Phosphoinositide monophosphate species in wild-type mouse embryonic fibroblasts in full medium

Immortalized wild-type mouse embryonic fibroblasts were kept in serum-containing DMEM without bafilomycin A1. They are the fed baseline for a study of phosphoinositide production as autophagosomes start to form. Those cells serve as controls for fibroblasts lacking FIP200, a component of the ULK1 complex that is needed to start autophagosome formation. Lipids were acid-extracted, their phosphate groups were methylated, and supercritical fluid chromatography with tandem mass spectrometry was used so that the phosphoinositide regioisomers could be measured by acyl-chain composition.

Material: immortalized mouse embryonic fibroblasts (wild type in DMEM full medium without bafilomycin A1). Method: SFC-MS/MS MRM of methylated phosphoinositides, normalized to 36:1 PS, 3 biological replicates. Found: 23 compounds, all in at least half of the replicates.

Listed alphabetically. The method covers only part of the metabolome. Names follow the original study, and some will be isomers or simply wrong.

* PIP 32:0
* PIP 32:1
* PIP 32:2
* PIP 34:0
* PIP 34:1
* PIP 34:2
* PIP 36:0
* PIP 36:1
* PIP 36:2
* PIP 36:3
* PIP 36:4
* PIP 36:5
* PIP 36:6
* PIP 38:2
* PIP 38:3
* PIP 38:4
* PIP 38:5
* PIP 38:6
* PIP 40:3
* PIP 40:4
* PIP 40:5
* PIP 40:6
* PIP 40:7

Each species is named by the total number of carbons and double bonds across its two fatty acyl chains, so one name can cover several chain pairings. These labels do not say which monophosphate regioisomer was measured. The original experiment was designed to follow phosphatidylinositol 3-phosphate.